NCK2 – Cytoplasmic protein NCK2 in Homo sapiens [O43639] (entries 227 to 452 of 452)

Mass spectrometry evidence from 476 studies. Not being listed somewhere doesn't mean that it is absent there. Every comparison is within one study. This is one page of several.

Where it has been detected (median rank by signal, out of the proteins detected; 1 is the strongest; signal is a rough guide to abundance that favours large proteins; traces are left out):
LX-2 cells | no. 3900 of 7300 (2 studies, 3800 to 4100)
memory T cells | no. 3400 of 5500 (1 study)
LS174T cells | no. 3600 of 6000 (1 study)
KM12C cells | no. 3800 of 6800 (1 study)
CD4+ T cells | no. 4100 of 7700 (2 studies, 3300 to 4900)
brain organoids (Homo sapiens with Oropouche virus) | no. 3400 of 5200 (1 study)
Kasumi-1 cells | no. 3100 of 4500 (1 study)
prostate cancer organoids | no. 4000 of 7100 (1 study)
transplanted colon organoids | no. 3300 of 4700 (1 study)
PANC-1 cells | no. 4400 of 8500 (2 studies, 3800 to 5000)
naive T cells | no. 3500 of 5400 (1 study)
iPSC-derived myoblasts | no. 3600 of 5700 (1 study)
SK-OV-3 cells | no. 3300 of 4900 (1 study)
kidney cortex | no. 3800 of 6200 (1 study)
skin fibroblasts | no. 4100 of 7300 (2 studies, 3900 to 4400)
MD55A3 cells | no. 4200 of 7700 (1 study)
HMy2.C1R cells | no. 4200 of 7700 (1 study)
Panc 10.05 cells | no. 3600 of 5500 (1 study)
brain microvascular endothelial cells | no. 3500 of 5300 (3 studies, 3300 to 3600)
thoracic aorta | no. 4000 of 6800 (1 study)
brain | no. 3500 of 5100 (3 studies, 1500 to 4000)
placenta barrier model | no. 4100 of 7200 (1 study)
KM12L4a cells | no. 3700 of 5600 (1 study)
colorectal adenoma | no. 3500 of 5200 (2 studies, 3500 to 3600)
OPM-2 cells | no. 4400 of 8100 (1 study)
NCI-H1568 cells | no. 4200 of 7200 (1 study)
patient-derived tumoroids | no. 4000 of 6600 (1 study)
left atrium | no. 3600 of 5300 (1 study)
fibroblasts (Homo sapiens with Human betaherpesvirus 5) | no. 4100 of 6900 (1 study)
HMC3 cells | no. 4500 of 8200 (1 study)
mesenchymal stem cells | no. 4300 of 7500 (1 study)
NCI-H929 cells | no. 4600 of 8500 (1 study)
HEK293 cells | no. 4400 of 7700 (17 studies, middle half 3600 to 4900)
A2780 cells | no. 4300 of 7300 (3 studies, 3300 to 4500)
pelvis bone marrow | no. 3800 of 5500 (1 study)
SW480 cells | no. 4400 of 7500 (4 studies, 3000 to 5600)
dermal fibroblasts | no. 4100 of 6400 (3 studies, 2700 to 5100)
NCI-H660 cells | no. 5000 of 9500 (1 study)
T-REx-293 cells | no. 4800 of 8900 (1 study)
TEX cells | no. 4200 of 6800 (1 study)
iPSC-derived retinal pigment epithelium | no. 4400 of 7600 (1 study)
CD8+ CAR-T cells | no. 4100 of 6400 (1 study)
BJ-5ta cells | no. 4100 of 6400 (1 study)
BLM cells | no. 4500 of 7700 (1 study)
MDA-MB-231 cells | no. 4600 of 8000 (6 studies, 3400 to 5400)
MCF-7 cells | no. 4400 of 7400 (7 studies, 2000 to 5500)
A549 cells | no. 4500 of 7700 (6 studies, 3000 to 5700)
Jurkat cells | no. 4500 of 7500 (7 studies, 2800 to 4900)
HPAC cells | no. 4000 of 6100 (1 study)
cancer-associated fibroblasts | no. 4200 of 6700 (2 studies, 4200 to 4300)
TIG-3 cells | no. 4200 of 6700 (1 study)
hESC-derived organoids | no. 4400 of 7200 (1 study)
head and neck squamous cell carcinoma tumor | no. 5000 of 9200 (1 study)
EBC-1 cells | no. 4400 of 7100 (1 study)
HCT116 cells | no. 4800 of 8300 (7 studies, 3900 to 5500)
testis | no. 4000 of 5700 (1 study)
fibroblasts (Homo sapiens with human cytomegalovirus) | no. 4300 of 6600 (1 study)
embryoid bodies | no. 4500 of 7200 (1 study)
1321N1 cells | no. 5500 of 11000 (1 study)
22Rv1 cells | no. 4600 of 7300 (1 study)
HFFF-TERT fibroblasts (Homo sapiens with Human betaherpesvirus 5) | no. 4500 of 7000 (2 studies, 3900 to 5100)
ovarian tumor | no. 4600 of 7300 (3 studies, 4400 to 4700)
1BR3-hTERT cells | no. 4600 of 7400 (1 study)
HepG2 cells | no. 4900 of 8200 (5 studies, 4700 to 5300)
DLD-1 cells | no. 5200 of 9300 (2 studies, 4600 to 5800)
valve interstitial cells | no. 4700 of 7600 (1 study)
OECM-1 cells | no. 4400 of 6700 (1 study)
prostate cancer cells | no. 5300 of 9600 (1 study)
DAOY cells | no. 4600 of 7000 (1 study)
HT-1080 cells | no. 5100 of 8900 (1 study)
Flp-In T-REx 293 cells | no. 5000 of 8300 (1 study)
KBM-7 cells | no. 4800 of 7500 (1 study)
AsPC-1 cells | no. 4500 of 6700 (1 study)
iPSC-derived macrophages | no. 5300 of 9100 (1 study)
SK-MEL-2 cells | no. 4500 of 6600 (1 study)
JJN-3 cells | no. 5100 of 8400 (1 study)
Ewing sarcoma cells | no. 4700 of 7300 (1 study)
MIA PaCa-2 cells | no. 5200 of 8600 (1 study)
H441 cells | no. 4800 of 7600 (1 study)
VCaP cells | no. 4700 of 7100 (1 study)
LPS141 cells | no. 4600 of 6600 (1 study)
KM12SM cells | no. 4600 of 6700 (1 study)
GAMG cells | no. 4800 of 7400 (1 study)
HEK293 Flp-In cells | no. 5200 of 8400 (1 study)
SEM cells | no. 5200 of 8100 (1 study)
MFM223 and MDA-MB-231 cells | no. 4800 of 6900 (1 study)
A431 cells | no. 5100 of 7900 (1 study)
A375 cells | no. 5200 of 8100 (3 studies, 4600 to 5400)
LP-1 cells | no. 5300 of 8100 (1 study)
foreskin fibroblasts | no. 5000 of 7200 (1 study)
iPSC-derived astrocytes (Homo sapiens with JC polyomavirus) | no. 5200 of 7600 (1 study)
T-ALL cells | no. 5100 of 7500 (1 study)
SNU-C5 cells | no. 5400 of 8000 (1 study)
SNU-C5 cells (Homo sapiens with Escherichia coli) | no. 5800 of 9100 (1 study)
ARPE-19 cells | no. 5600 of 8300 (1 study)
NCI-H2030 cells | no. 5400 of 7900 (1 study)
NALM-6 cells | no. 5600 of 8100 (1 study)
D283 Med cells | no. 6600 of 9600 (1 study)

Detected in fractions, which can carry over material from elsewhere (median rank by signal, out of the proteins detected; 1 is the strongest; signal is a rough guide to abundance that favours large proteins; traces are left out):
brain, sarkosyl-insoluble fraction | no. 670 of 2500 (1 study)
amniotic fluid, extracellular vesicles | no. 1000 of 3400 (1 study)
retina, lysis buffer extract | no. 1300 of 4400 (1 study)
angular gyrus, sarkosyl-insoluble fraction | no. 1900 of 7500 (1 study)

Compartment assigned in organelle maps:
cytosol | SGBS adipocytes, SGBS preadipocytes, iNeurons
cytosol, including cytoskeleton | HCC827 cells, NCI-H322 cells

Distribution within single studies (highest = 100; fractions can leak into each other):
HCC1187 cells 100, HCC70 cells 89, HCC1937 cells 78, HCC1954 cells 69, down to LCC2 cells 49
induced pluripotent stem cells 100, HT-29 cells 48, RKO cells 36
SH-4 cells 100, SK-MEL-1 cells 81, G-361 cells 58, SK-MEL-3 cells 43, down to A375 cells 19
COR-L24 cells 100, SU.86.86 cells 5, TT cells 4
SNU-387 cells 100, Hep3B cells 82, Huh7 cells 72, PH5CH hepatocytes 68, down to PLC/PRF/5 cells 26
SK-MEL-147 cells 100, SK-MEL-2 cells 71, LPS141 cells 53, BLM cells 43, down to NCI-H1975 cells 22
SW1990 cells 100, Panc 10.05 cells 73, HPAC cells 59, AsPC-1 cells 46, down to MIA PaCa-2 cells 13
U2OS cells 100, Jurkat cells 56, HEK293 cells 31, HepG2 cells 11, down to LNCaP cells 6
SNU-387 cells 100, PH5CM-LTb1 cells 94, Hep3B cells 81, PH5CH-LTm cells 75, down to PLC/PRF/5 cells 26
ES-2 cells 100, JHOC-5 cells 88, IGROV1 cells 87, CaOV3 cells 80, down to NIH:OVCAR-3 cells 30
NOMO-1 cells 100, MOLM-16 cells 31, K562 cells 26

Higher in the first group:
human Calu-3 cells; SARS-CoV-2 infection (24 h) vs mock: 1.8x (n=3)
engineered cardiac microtissues from human embryonic stem cell-derived cardiomyocytes and fibroblasts; hESC-macrophage engraftment vs no macrophages, day 3: 1.7x (n=7)
human cerebral organoids derived from stem cells; day 70 vs day 0 of differentiation: 1.5x (n=4)
human cerebral organoids derived from stem cells; day 120 vs day 0 of differentiation: 1.4x (n=4)
10-week cortical organoids differentiated from human induced pluripotent stem cells vs human induced pluripotent stem cells (UCLiOO017-A-1 line); cortical organoids (IDMA medium) vs undifferentiated iPSCs: 2.1x (n=3)
human HCC827 lung adenocarcinoma cells; gefitinib-resistant HCC827/GR vs parental HCC827: 1.7x (n=3)
human HT-1080 cells; PSTK knockout vs wild type: 8.9x (n=5)
human HT-1080 cells; PSTK knockout vs wild type, both treated with BSO: 9.7x (n=5)
induced hepatocytes differentiated from human iPSCs in culture vs human induced pluripotent stem cells; induced hepatocytes vs iPSCs, both control: 2x (n=5)
H9 human embryonic stem cells differentiating into induced neurons by NGN2 induction; day 10 vs day 0 of neuronal differentiation: 1.3x (n=2)
H9 human embryonic stem cells differentiating into induced neurons by NGN2 induction; day 12 vs day 0 of neuronal differentiation: 1.4x (n=2)
human iPSC-derived NGN2-induced glial-free excitatory neurons (igNeurons) differentiated from iPSCs; 9 days of differentiation vs undifferentiated iPSCs: 1.8x (n=3)
human iPSC-derived NGN2-induced glial-free excitatory neurons (igNeurons) differentiated from iPSCs; day 15 vs day 9 of differentiation: 1.6x (n=3)
human iPSC-derived NGN2-induced glial-free excitatory neurons (igNeurons) differentiated from iPSCs; day 40 neurons vs undifferentiated iPSCs: 3.6x (n=3)
human induced pluripotent stem cells 201B7 vs human dermal fibroblasts HDF1388 in culture; iPSC 201B7 vs parental dermal fibroblasts: 1.6x (n=3)
human KOLF2.1J iPSCs differentiated into neurons in culture; day 14 of neuronal differentiation vs undifferentiated iPSCs: 1.6x (n=5)
human KOLF2.1J iPSCs differentiated into neurons in culture; day 21 of neuronal differentiation vs undifferentiated iPSCs: 1.7x (n=5)
human KOLF2.1J iPSCs differentiated into neurons in culture; day 28 of neuronal differentiation vs undifferentiated iPSCs: 1.9x (n=5)
human jejunal enteroids derived from adult stem cells; apical-out suspension culture vs Matrigel culture, both in differentiation medium for 6 days: 2.1x (n=4)
lysosomes isolated by Lyso-IP from human K562 CRISPRi cells (total lysosomal extract); MYLIP knockdown vs non-targeting control: 1.3x (n=3)
human LUHMES cells differentiated towards neurons in culture; day 15 of differentiation vs day 0, wild type: 2.7x (n=3)
human MCF10A cells; TGF-β1 (10 days) vs untreated: 1.7x (n=2)
human MDA-MB-231 triple-negative breast cancer cells; cisplatin-resistant vs cisplatin-sensitive: 1.6x (n=3)
human MDA-MB-231 breast cancer cells; palbociclib (7 days) vs DMSO, in serum-containing medium: 1.4x (n=2)
hSYN1::dTomato-positive cells FACS-sorted from telencephalic organoids grown from human H9 dual reporter stem cells; day 120 vs day 40 in hSYN1::dTomato+ neurons: 1.4x (n=3)
human RD embryonal rhabdomyosarcoma cells; STAU1 knockdown vs control: 2.5x (n=3)
human ReNcell neural stem cells differentiated into neurons; day 8 vs day 0 of neuronal induction, 2D culture: 1.3x (n=2)
single human RKO cells; fixed for 20 min (0.3) vs fresh: 2.4x (n=17)
human SH-SY5Y neuroblastoma cells; differentiated vs undifferentiated, wild type: 1.6x (n=3)
human SU-DHL-6 diffuse large B cell lymphoma cells; DOT1L inhibitor plus EZH2 inhibitor vs DMSO: 1.7x (n=4)
intact dorsal forebrain-enriched telencephalic organoids grown from human H9 embryonic stem cells; day 90 vs day 60: 1.6x (n=3)
human THP-1 cells; Semliki Forest virus infection vs mock: 2.7x (n=4)
human naive pluripotent stem cells differentiated in 2D culture toward trophectoderm; 2% DMSO vs N2B27 medium without DMSO: 1.7x
human U937 promonocytic cells; prostratin vs untreated: 1.3x (n=3)

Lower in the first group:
human 22Rv1 prostate cancer cells vs human RWPE-1 benign prostate epithelial cells; 22Rv1 prostate cancer cells vs benign RWPE-1 cells, both in MEM: 2.5x (n=3)
primary B cells isolated from human peripheral blood and cultured; EBV infection (2 days) vs uninfected: 1.7x (n=3)
primary B cells isolated from human peripheral blood and cultured; EBV infection (4 days) vs uninfected: 1.6x (n=3)
primary B cells isolated from human peripheral blood and cultured; EBV infection (7 days) vs uninfected: 1.4x (n=3)
primary B cells isolated from human peripheral blood and cultured; EBV infection (14 days) vs uninfected: 1.5x (n=3)
brain tissue from human donors; c9+FTLD-TDP vs healthy control: 2.7x (n=10)
embryoid bodies differentiated from human hi12 iPSCs vs human hi12 induced pluripotent stem cells; embryoid bodies vs iPSCs: 1.4x (n=3)
frontal cortex tissue homogenates from human donors; Alzheimer's disease (Braak 4-6) vs non-demented controls (Braak 0-3): 1.8x (n=30)
frontal cortex tissue homogenates from human donors; cerebral amyloid angiopathy vs non-demented controls (Braak 0-3): 1.9x (n=5)
CD34-positive hematopoietic stem cells from mobilized peripheral blood of healthy donors, expanded in vitro; 14 days on 2D polystyrene vs day 0: 2.1x (n=4)
small extracellular vesicles from the supernatant of human iPSC-derived astrocytes; JC polyomavirus infection (day 21) vs mock infection: 1.5x (n=4)
human NGN3-inducible iPSC-derived neurons (NGN3m line) differentiated in culture; day 3 vs day 0 of doxycycline-induced NGN3 differentiation: 1.8x (n=3)
human Ff-I01 iPSCs differentiated into hepatocyte-like cells in 2D culture; day 7 of differentiation vs day 0 iPSCs: 1.6x (n=3)
human Ff-I01 iPSCs differentiated into hepatocyte-like cells in 2D culture; day 9 of differentiation vs day 0 iPSCs: 1.6x (n=3)
human Ff-I01 iPSCs differentiated into hepatocyte-like cells in 2D culture; day 11 of differentiation vs day 0 iPSCs: 1.6x (n=3)
human Ff-I01 iPSCs differentiated into hepatocyte-like cells in 2D culture; day 13 of differentiation vs day 0 iPSCs: 1.5x (n=3)
human Ff-I01 iPSCs differentiated into hepatocyte-like cells in 2D culture; day 17 of differentiation vs day 0 iPSCs: 2x (n=2)
human K029A melanoma cells; chronic BRAF-inhibitor resistant vs parental, both DMSO-treated: 7.6x (n=3)
human K562 chronic myeloid leukemia cells and their imatinib-resistant derivative ImR; imatinib-resistant ImR vs parental K562, both drug-free: 2.3x (n=4)
human KM-12 colorectal cancer cells; 100 nM CG-428 (2 h) vs DMSO: 1.7x (n=3)
fresh-frozen tumour tissue from patients with liver or bile duct cancers; hepatocellular carcinoma vs intrahepatic cholangiocarcinoma on normal liver: 7.9x (n=6)
lung tissue of non-small cell lung cancer patients; lung tumor vs normal tumor-adjacent tissue: 1.6x (n=25)
human MOLM-14 acute myeloid leukemia cells; 100 nM crenolanib vs DMSO control: 1.4x (n=3)
extracellular vesicles secreted by human MOLM-14 acute myeloid leukemia cells; 100 nM crenolanib vs DMSO control: 1.6x (n=3)
extracellular vesicles secreted by human MOLM-14 acute myeloid leukemia cells; 10 nM crenolanib plus 50 nM HPI-1 vs DMSO control: 1.4x (n=3)
human RWPE-1 benign prostate epithelial cells; KSFM vs MEM culture medium in RWPE-1 cells: 1.9x (n=3)
in vitro differentiated human SGBS adipocytes; rosiglitazone vs DMSO (8 days): 1.5x (n=3)
in vitro differentiated human SGBS adipocytes; 10 µM TBBPA vs DMSO (8 days): 1.7x (n=4)
human SW620 colorectal adenocarcinoma cells vs human SW480 colorectal adenocarcinoma cells; SW620 vs SW480 cells: 1.3x (n=3)
PMA-differentiated human THP-1 macrophages vs human THP-1 cells; PMA-differentiated M0 macrophages vs undifferentiated THP-1 monocytes: 1.6x (n=3)
human U-2 OS osteosarcoma cells; CPSF6 knockdown vs non-silencing control, both at 37 °C: 1.8x (n=4)
human U-2 OS osteosarcoma cells; CPSF6 knockdown vs non-silencing control, both at 39 °C: 2.1x (n=4)
human UM-Chor1 chordoma cells expressing Cas9; TBXT-inhibiting DARPin D4 vs control DARPin E3_5, both with non-targeting sgRNA: 2.1x (n=3)
human UM-Chor1 chordoma cells expressing Cas9; TBXT-inhibiting DARPin D4 vs control DARPin E3_5, both with IGFBP3 knockout: 2x (n=3)

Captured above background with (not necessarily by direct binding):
PhastID proximity-labeling streptavidin pull-downs from human A549 cells; wild-type KRAS PhastID pull-down vs no-bait control: 11x (n=3)
PhastID proximity-labeling streptavidin pull-downs from human A549 cells; KRAS G12D PhastID pull-down vs no-bait control: 3.4x (n=3)
anti-FLAG pull-downs from human HCT116 cells; FLAG-NCK1 pull-down vs empty vector: 69x (n=6)
streptavidin pull-downs of miniTurbo proximity labelling in human Flp-In T-REx 293 cells; LYN-miniTurbo pull-down vs GFP-miniTurbo, both DMSO: 3.2x (n=3)
Virotrap particles released from human HEK293T cells; GAG-BCAP pull-down vs GAG-eDHFR control: quantified only in BCAP bait (n=3)
streptavidin pull-downs from human HEK293T (Flp-In T-REx 293) cells with tetracycline-induced expression of the biotin ligase BirA*, grown with biotin; PSMA4-BirA* pull-down vs BirA* alone: 16x (n=4)
streptavidin pull-downs from human HEK293T (Flp-In T-REx 293) cells with tetracycline-induced expression of the biotin ligase BirA*, grown with biotin; PSMC2-BirA* pull-down vs BirA* alone: 7.5x (n=4)
Strep-Tactin pull-downs from human HEK293T cells; AKAP2 pull-down vs empty vector pull-down: quantified only in AKAP2 bait (n=3)
anti-FLAG pull-downs from human HKE3 cells; FLAG-NCK1 pull-down vs empty vector: 23x (n=6)
BioID streptavidin pull-downs from human LN229 glioblastoma cells; AXL-BirA-HA pull-down vs BirA-HA alone, both stimulated with GAS6: quantified only in AXL bait GAS6 (n=3)

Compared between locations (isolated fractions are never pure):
Homo sapiens CD4+ T cells; nucleus vs cytosol, resting cells: 3.2x lower (n=3)
Homo sapiens CD4+ T cells; membrane/organelle fraction vs cytosol, resting cells: 2.1x lower (n=3)
cortical brain tissue of healthy adult humans; isolated cerebral vessels vs bulk cortical tissue: 2.4x lower (n=4)
conditioned medium of human DiFi colorectal cancer cells grown in a 3D hollow-fiber bioreactor; heavy EVs vs small EVs: quantified only in Small EVs (n=4)
conditioned medium of human DiFi colorectal cancer cells grown in a 3D hollow-fiber bioreactor; non-vesicular fraction vs small EVs: quantified only in Small EVs (n=4)
Homo sapiens; foreskin fibroblasts vs H9 embryonic stem cells: 1.5x lower (n=3)
Homo sapiens; foreskin fibroblasts vs HS980 embryonic stem cells: 1.3x lower (n=3)
human HEK293T cells expressing cleavable epitope-tagged REEP5; microsomes vs cell lysate: 1.3x lower (n=3)
Homo sapiens; HepG2 cells vs PH5CH hepatocytes: 1.8x lower (n=3)
Homo sapiens; HLE cells vs PH5CH hepatocytes: 2.2x lower (n=3)
Homo sapiens; HT-29 cells vs iPSCs: 2.1x lower (n=3)
Homo sapiens iPSC-derived cortical neurons; neurites vs somata, wild-type ZNF804A: 1.8x higher (n=5)
extracellular vesicles from conditioned medium of human Jurkat cells; 100,000 g pellet vs 10,000 g pellet: 2.6x higher (n=3)
Homo sapiens; KURAMOCHI vs OVSAHO cells: 2x higher (n=6)
Homo sapiens; KURAMOCHI vs NIHOVCAR3 cells: 2.2x higher (n=6)
Homo sapiens; hSYN1::dTomato+ neurons vs SOX2::EGFP+ progenitors at day 60: 1.4x higher (n=3)
Homo sapiens; hSYN1::dTomato+ neurons vs SOX2::EGFP+ progenitors at day 90: 1.5x higher (n=3)
Homo sapiens; hSYN1::dTomato+ neurons vs SOX2::EGFP+ progenitors at day 120: 1.5x higher (n=3)
Homo sapiens; islets vs exocrine tissue, non-pregnant: 1.9x lower (n=6)
Homo sapiens; RKO cells vs iPSCs: 2.8x lower (n=3)

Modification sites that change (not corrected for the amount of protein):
S187 phosphorylation (O43639): human BL-2 Burkitt lymphoma cells; 30 min anti-IgM stimulation vs unstimulated, both with DMSO solvent: 6.7x higher (n=2)
S316 phosphorylation (O43639): washed blood platelets from healthy adult volunteers; CRP-XL (10 µg/ml, 5 min) vs resting: 1.3x lower (n=5)
S90 phosphorylation (O43639): washed blood platelets from healthy adult volunteers; CRP-XL (10 µg/ml, 5 min) vs resting: 1.5x lower (n=5)
S90 phosphorylation (O43639): human ML-1 cells; 10% serum (10 min) vs untreated: 3x lower (n=4)
S90 phosphorylation (O43639): human OVCAR5 ovarian cancer cells; cisplatin for 24 h vs untreated, V5 control cells: 1.7x higher (n=4)
S90 phosphorylation (O43639): human OVCAR5 ovarian cancer cells; cisplatin for 24 h vs untreated, V5-CT45 cells: 1.6x higher (n=4)
Y110 phosphotyrosine (O43639): washed blood platelets from healthy adult volunteers; CRP-XL (10 µg/ml, 5 min) vs resting: 1.7x higher (n=5)
Y110 phosphorylation (O43639): human DLD-1 cells; 10% serum (10 min) vs untreated: 1.6x higher (n=4)
Y110 phosphotyrosine (O43639): human TMD8 lymphoma cells expressing BTK; BTK L528W vs wild-type BTK, both DMSO-treated: 1.6x higher (n=2)
Y110 phosphotyrosine (O43639): human TMD8 lymphoma cells expressing BTK; pirtobrutinib vs DMSO in wild-type BTK cells: 2.3x higher (n=2)
Y110 phosphotyrosine (O43639): human TMD8 lymphoma cells expressing BTK; pirtobrutinib vs DMSO in BTK L528W cells: 1.7x higher (n=3)
Y271 phosphorylation (O43639): human cardiac myocytes (HCM) in culture; 10% serum (10 min) vs untreated: 4.9x higher (n=4)
Y50 phosphotyrosine (O43639): washed blood platelets from healthy adult volunteers; CRP-XL (10 µg/ml, 5 min) vs resting: 3.9x higher (n=5)